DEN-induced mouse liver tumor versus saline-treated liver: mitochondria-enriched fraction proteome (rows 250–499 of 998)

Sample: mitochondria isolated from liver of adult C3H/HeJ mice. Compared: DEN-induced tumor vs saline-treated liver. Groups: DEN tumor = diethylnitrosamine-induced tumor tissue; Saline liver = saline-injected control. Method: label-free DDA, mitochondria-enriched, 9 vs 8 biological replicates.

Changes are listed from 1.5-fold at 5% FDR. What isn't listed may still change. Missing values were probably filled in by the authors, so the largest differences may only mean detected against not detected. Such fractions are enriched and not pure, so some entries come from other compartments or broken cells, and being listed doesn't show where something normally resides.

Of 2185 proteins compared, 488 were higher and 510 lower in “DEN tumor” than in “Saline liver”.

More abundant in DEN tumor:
- Tm9sf4, Transmembrane 9 superfamily member 4: 3.6×
- Fads2, Acyl-CoA 6-desaturase: 3.6×
- Fdft1, Squalene synthase: 3.6×
- Serpind1, Heparin cofactor 2: 3.5×
- Bpnt2, Golgi-resident adenosine 3',5'-bisphosphate 3'-phosphatase: 3.5×
- Hbb-b1, Hemoglobin subunit beta-1: 3.5×
- Faf2, FAS-associated factor 2: 3.5×
- Srp19, Signal recognition particle 19 kDa protein: 3.5×
- Serpinf1, Pigment epithelium-derived factor: 3.5×
- Eif6, Eukaryotic translation initiation factor 6: 3.4×
- Hspg2, Basement membrane-specific heparan sulfate proteoglycan core protein: 3.4×
- Sqle, Squalene monooxygenase: 3.4×
- Ufl1, E3 UFM1-protein ligase 1: 3.4×
- Edem3, ER degradation-enhancing alpha-mannosidase-like protein 3: 3.4×
- Agt, Angiotensinogen: 3.4×
- Serpina3m, Serine protease inhibitor A3M: 3.4×
- Pdcd4, Programmed cell death protein 4: 3.3×
- Ddx5, Probable ATP-dependent RNA helicase DDX5: 3.3×
- Bnip3, BCL2/adenovirus E1B 19 kDa protein-interacting protein 3: 3.3×
- Fgg, Fibrinogen gamma chain: 3.3×
- Ckap4, Cytoskeleton-associated protein 4: 3.3×
- Mst1, Hepatocyte growth factor-like protein: 3.3×
- Plxnb1, Plexin-B1: 3.3×
- Sec22b, Vesicle-trafficking protein SEC22b: 3.3×
- Scfd1, Sec1 family domain-containing protein 1: 3.3×
- Mrpl30, Large ribosomal subunit protein uL30m: 3.3×
- H1-1, Histone H1.1: 3.2×
- Rrbp1, Ribosome-binding protein 1: 3.2×
- Fmr1, Fragile X messenger ribonucleoprotein 1: 3.2×
- Dguok, Deoxyguanosine kinase, mitochondrial: 3.2×
- Kcp, Kielin/chordin-like protein: 3.2×
- Col18a1, Collagen alpha-1(XVIII) chain: 3.2×
- Itih3, Inter-alpha-trypsin inhibitor heavy chain H3: 3.2×
- Fn1, Fibronectin: 3.2×
- Mgat2, Alpha-1,6-mannosyl-glycoprotein 2-beta-N-acetylglucosaminyltransferase: 3.2×
- F5, Coagulation factor V: 3.1×
- Bnip1, Vesicle transport protein SEC20: 3.1×
- Dhrs13, Dehydrogenase/reductase SDR family member 13: 3.1×
- Man1a1, Mannosyl-oligosaccharide 1,2-alpha-mannosidase IA: 3.1×
- Calu, Calumenin: 3.1×
- Rpl22l1, Ribosomal protein eL22-like 1: 3.1×
- Slc38a10, Solute carrier family 38 member 10: 3.1×
- Golga5, Golgin subfamily A member 5: 3.1×
- H1-3, Histone H1.3: 3.1×
- Srp14, Signal recognition particle 14 kDa protein: 3.1×
- Golga3, Golgin subfamily A member 3: 3×
- Hsd17b13, 17-beta-hydroxysteroid dehydrogenase 13: 3×
- Cpn2, Carboxypeptidase N subunit 2: 3×
- Odr4, Protein odr-4 homolog: 3×
- Tpst2, Protein-tyrosine sulfotransferase 2: 3×
- Nipsnap2, Protein NipSnap homolog 2: 3×
- Cpb2, Carboxypeptidase B2: 3×
- Hnrnpu, Heterogeneous nuclear ribonucleoprotein U: 3×
- Sec11a, Signal peptidase complex catalytic subunit SEC11A: 3×
- Serpinh1, Serpin H1: 3×
- Pzp, Pregnancy zone protein: 3×
- Tmem62, Transmembrane protein 62: 3×
- Arl6ip5, PRA1 family protein 3: 3×
- Mgat1, Alpha-1,3-mannosyl-glycoprotein 2-beta-N-acetylglucosaminyltransferase: 3×
- Mtdh, Protein LYRIC: 2.9×
- Erp29, Endoplasmic reticulum resident protein 29: 2.9×
- Hspa5, Endoplasmic reticulum chaperone BiP: 2.9×
- Fam3c, Protein FAM3C: 2.9×
- Manf, Mesencephalic astrocyte-derived neurotrophic factor: 2.9×
- Dnajc3, DnaJ homolog subfamily C member 3: 2.9×
- Hm13, Signal peptide peptidase: 2.9×
- Hsp90b1, Endoplasmin: 2.9×
- Poglut1, Protein O-glucosyltransferase 1: 2.9×
- Man2a1, Alpha-mannosidase 2: 2.8×
- P4hb, Protein disulfide-isomerase: 2.8×
- Tmlhe, Trimethyllysine dioxygenase, mitochondrial: 2.8×
- Cfb, Complement factor B: 2.8×
- Msmo1, Methylsterol monooxygenase 1: 2.8×
- Elapor1, Endosome/lysosome-associated apoptosis and autophagy regulator 1: 2.8×
- Hpx, Hemopexin: 2.8×
- Tsfm, Elongation factor Ts, mitochondrial: 2.7×
- Pdia4, Protein disulfide-isomerase A4: 2.7×
- Pgm3, Phosphoacetylglucosamine mutase: 2.7×
- F11, Coagulation factor XI: 2.7×
- Dnajb11, DnaJ homolog subfamily B member 11: 2.7×
- Gosr2, Golgi SNAP receptor complex member 2: 2.7×
- Rab6a, Ras-related protein Rab-6A: 2.7×
- Nenf, Neudesin: 2.7×
- Mrps36, 28S ribosomal protein S36, mitochondrial: 2.6×
- Armc10, Armadillo repeat-containing protein 10: 2.6×
- Mcfd2, Multiple coagulation factor deficiency protein 2 homolog: 2.6×
- Ufsp2, Ufm1-specific protease 2: 2.6×
- Stim2, Stromal interaction molecule 2: 2.6×
- Txndc12, Thioredoxin domain-containing protein 12: 2.6×
- Itih1, Inter-alpha-trypsin inhibitor heavy chain H1: 2.6×
- Snrpd1, Small nuclear ribonucleoprotein Sm D1: 2.6×
- Hrg, Histidine-rich glycoprotein: 2.6×
- Serpina1a, Alpha-1-antitrypsin 1-1: 2.5×
- Pars2, Probable proline--tRNA ligase, mitochondrial: 2.5×
- Sec24a, Protein transport protein Sec24A: 2.5×
- Isg15, Ubiquitin-like protein ISG15: 2.5×
- F2, Prothrombin: 2.5×
- Slirp, SRA stem-loop-interacting RNA-binding protein, mitochondrial: 2.5×
- Cyp51a1, Lanosterol 14-alpha demethylase: 2.5×
- Slc30a9, Proton-coupled zinc antiporter SLC30A9, mitochondrial: 2.5×
- Nceh1, Neutral cholesterol ester hydrolase 1: 2.5×
- Abhd1, Protein ABHD1: 2.5×
- Itih4, Inter alpha-trypsin inhibitor, heavy chain 4: 2.5×
- Gorasp2, Golgi reassembly-stacking protein 2: 2.5×
- Alas1, 5-aminolevulinate synthase, non-specific, mitochondrial: 2.5×
- Lman1, Protein ERGIC-53: 2.4×
- Sccpdh, Saccharopine dehydrogenase-like oxidoreductase: 2.4×
- Mbl2, Mannose-binding protein C: 2.4×
- Fads1, Acyl-CoA (8-3)-desaturase: 2.4×
- Uqcc3, Ubiquinol-cytochrome-c reductase complex assembly factor 3: 2.4×
- Hsd17b2, Estradiol 17-beta-dehydrogenase 2: 2.4×
- F10, Coagulation factor X: 2.4×
- Gc, Vitamin D-binding protein: 2.4×
- Mrps28, Small ribosomal subunit protein bS1m: 2.4×
- Scamp3, Secretory carrier-associated membrane protein 3: 2.4×
- Ppif, Peptidyl-prolyl cis-trans isomerase F, mitochondrial: 2.4×
- Rbp4, Retinol-binding protein 4: 2.4×
- Eif2ak2, Interferon-induced, double-stranded RNA-activated protein kinase: 2.4×
- Sts, Steryl-sulfatase: 2.4×
- Tm9sf3, Transmembrane 9 superfamily member 3: 2.4×
- Ccdc90b, Coiled-coil domain-containing protein 90B, mitochondrial: 2.4×
- Crp, C-reactive protein: 2.4×
- Pofut1, GDP-fucose protein O-fucosyltransferase 1: 2.4×
- Azgp1, Zinc-alpha-2-glycoprotein: 2.4×
- Hba, Hemoglobin subunit alpha: 2.4×

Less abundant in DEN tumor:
- Creg1, Protein CREG1: 3.8×
- Pgghg, Protein-glucosylgalactosylhydroxylysine glucosidase: 3.8×
- Prdx6, Peroxiredoxin-6: 3.8×
- Ahcy, Adenosylhomocysteinase: 3.8×
- Cyp27a1, Sterol 26-hydroxylase, mitochondrial: 3.8×
- Sephs2, Selenide, water dikinase 2: 3.8×
- Pi4ka, Phosphatidylinositol 4-kinase alpha: 3.8×
- Lactb2, Endoribonuclease LACTB2: 3.8×
- Isoc1, Isochorismatase domain-containing protein 1: 3.7×
- Lgals8, Galectin-8: 3.7×
- Slc22a1, Solute carrier family 22 member 1: 3.7×
- Fkbp3, Peptidyl-prolyl cis-trans isomerase FKBP3: 3.7×
- Ass1, Argininosuccinate synthase: 3.7×
- Hacl1, 2-hydroxyacyl-CoA lyase 1: 3.7×
- Gstm2, Glutathione S-transferase Mu 2: 3.6×
- Cyp4a10, Cytochrome P450 4A10: 3.6×
- Glb1, Beta-galactosidase: 3.6×
- Pld4, 5'-3' exonuclease PLD4: 3.5×
- Sugct, Succinyl-CoA:glutarate CoA-transferase: 3.5×
- Khk, Ketohexokinase: 3.5×
- Gpx1, Glutathione peroxidase 1: 3.5×
- Glo1, Lactoylglutathione lyase: 3.5×
- Fcn1, Ficolin-1: 3.4×
- Pklr, Pyruvate kinase PKLR: 3.4×
- Dsc2, Desmocollin-2: 3.4×
- Pebp1, Phosphatidylethanolamine-binding protein 1: 3.3×
- Erc1, ELKS/Rab6-interacting/CAST family member 1: 3.3×
- Dhdh, Trans-1,2-dihydrobenzene-1,2-diol dehydrogenase: 3.3×
- Slc25a4, ADP/ATP translocase 1: 3.3×
- Selenbp1, Methanethiol oxidase: 3.3×
- Cml1, Probable N-acetyltransferase CML1: 3.3×
- Ptprf, Receptor-type tyrosine-protein phosphatase F: 3.3×
- Gba, Lysosomal acid glucosylceramidase: 3.2×
- Mrps12, Small ribosomal subunit protein uS12m: 3.2×
- Cyp4a12b, Cytochrome P450 4A12B: 3.2×
- Aldh1l1, Cytosolic 10-formyltetrahydrofolate dehydrogenase: 3.2×
- Rdx, Radixin: 3.2×
- Ecm1, Extracellular matrix protein 1: 3.2×
- Ephx2, Bifunctional epoxide hydrolase 2: 3.2×
- Cdc42bpb, Serine/threonine-protein kinase MRCK beta: 3.2×
- Sod1, Superoxide dismutase [Cu-Zn]: 3.2×
- Cyp4v2, Cytochrome P450 4V2: 3.2×
- Mup3, Major urinary protein 3: 3.1×
- Ugdh, UDP-glucose 6-dehydrogenase: 3.1×
- Slc9a3r1, Na(+)/H(+) exchange regulatory cofactor NHE-RF1: 3.1×
- Sar1b, Small COPII coat GTPase SAR1B: 3.1×
- Slc38a4, Sodium-coupled neutral amino acid transporter 4: 3.1×
- Vti1b, Vesicle transport through interaction with t-SNAREs homolog 1B: 3.1×
- Abhd14b, Putative protein-lysine deacylase ABHD14B: 3.1×
- Mgll, Monoglyceride lipase: 3.1×
- Scarb2, Lysosome membrane protein 2: 3.1×
- Igkc, Immunoglobulin kappa constant: 3.1×
- Dag1, Dystroglycan 1: 3.1×
- Cd1d1, Antigen-presenting glycoprotein CD1d1: 3×
- Llgl2, LLGL scribble cell polarity complex component 2: 3×
- Gchfr, GTP cyclohydrolase 1 feedback regulatory protein: 3×
- Suox, Sulfite oxidase, mitochondrial: 3×
- Acox3, Peroxisomal acyl-coenzyme A oxidase 3: 3×
- Egfr, Epidermal growth factor receptor: 3×
- Pdlim5, PDZ and LIM domain protein 5: 3×
- Ca5a, Carbonic anhydrase 5A, mitochondrial: 3×
- Slc25a21, Mitochondrial 2-oxodicarboxylate carrier: 3×
- Ggh, Gamma-glutamyl hydrolase: 2.9×
- Smpdl3a, Cyclic GMP-AMP phosphodiesterase SMPDL3A: 2.9×
- Myorg, Myogenesis-regulating glycosidase: 2.9×
- Fam234a, Protein FAM234A: 2.9×
- Rras2, Ras-related protein R-Ras2: 2.9×
- Ugt3a2, UDP-glucuronosyltransferase 3A2: 2.9×
- Mgst1, Microsomal glutathione S-transferase 1: 2.9×
- Lin7a, Protein lin-7 homolog A: 2.9×
- Rsu1, Ras suppressor protein 1: 2.9×
- Slc38a3, Sodium-coupled neutral amino acid transporter 3: 2.9×
- Coro7, Coronin-7: 2.9×
- Mettl26, Methyltransferase-like 26: 2.9×
- Lgals9, Galectin-9: 2.9×
- Arpc5l, Actin-related protein 2/3 complex subunit 5-like protein: 2.9×
- Itpr1, Inositol 1,4,5-trisphosphate-gated calcium channel ITPR1: 2.8×
- Arsa, Arylsulfatase A: 2.8×
- Dtnb, Dystrobrevin beta: 2.8×
- Arpc4, Actin-related protein 2/3 complex subunit 4: 2.8×
- Idh1, Isocitrate dehydrogenase [NADP] cytoplasmic: 2.8×
- Dstn, Destrin: 2.8×
- Acaa1b, 3-ketoacyl-CoA thiolase B, peroxisomal: 2.8×
- Manba, Beta-mannosidase: 2.8×
- Psmc2, 26S proteasome regulatory subunit 7: 2.8×
- Plxnb2, Plexin-B2: 2.8×
- Arpc2, Actin-related protein 2/3 complex subunit 2: 2.8×
- Pbld1, Phenazine biosynthesis-like domain-containing protein 1: 2.8×
- Ctsb, Cathepsin B: 2.8×
- Actr2, Actin-related protein 2: 2.7×
- Urah, 5-hydroxyisourate hydrolase: 2.7×
- Rbm47, RNA-binding protein 47: 2.7×
- Haao, 3-hydroxyanthranilate 3,4-dioxygenase: 2.7×
- Rnaset2a, Ribonuclease T2-A: 2.7×
- Rexo2, Oligoribonuclease, mitochondrial: 2.7×
- Ctbs, Di-N-acetylchitobiase: 2.7×
- Dynll2, Dynein light chain 2, cytoplasmic: 2.7×
- Sds, L-serine dehydratase/L-threonine deaminase: 2.7×
- Fbp1, Fructose-1,6-bisphosphatase 1: 2.7×
- Galm, Galactose mutarotase: 2.7×
- Galns, N-acetylgalactosamine-6-sulfatase: 2.6×
- St13, Hsc70-interacting protein: 2.6×
- Snx5, Sorting nexin-5: 2.6×
- Paqr9, Membrane progesterone receptor epsilon: 2.6×
- Clic4, Chloride intracellular channel protein 4: 2.6×
- Daam1, Disheveled-associated activator of morphogenesis 1: 2.6×
- Mpp6, MAGUK p55 subfamily member 6: 2.6×
- Acat2, Acetyl-CoA acetyltransferase, cytosolic: 2.6×
- Hsd3b7, 3 beta-hydroxysteroid dehydrogenase type 7: 2.6×
- Aox3, Aldehyde oxidase 3: 2.6×
- Cat, Catalase: 2.6×
- Lamp2, Lysosome-associated membrane glycoprotein 2: 2.6×
- Fmo1, Flavin-containing monooxygenase 1: 2.6×
- Xylb, Xylulose kinase: 2.6×
- Cttn, Src substrate cortactin: 2.5×
- Acot12, Acetyl-coenzyme A thioesterase: 2.5×
- Eif4a2, Eukaryotic initiation factor 4A-II: 2.5×
- Stbd1, Starch-binding domain-containing protein 1: 2.5×
- Abce1, ATP-binding cassette sub-family E member 1: 2.5×
- Ces3b, Carboxylesterase 3B: 2.5×
- Dlg1, Disks large homolog 1: 2.5×
- Anxa6, Annexin A6: 2.5×
- Capza1, F-actin-capping protein subunit alpha-1: 2.5×
- Ces1, Liver carboxylesterase 1: 2.5×
- Atp1b1, Sodium/potassium-transporting ATPase subunit beta-1: 2.5×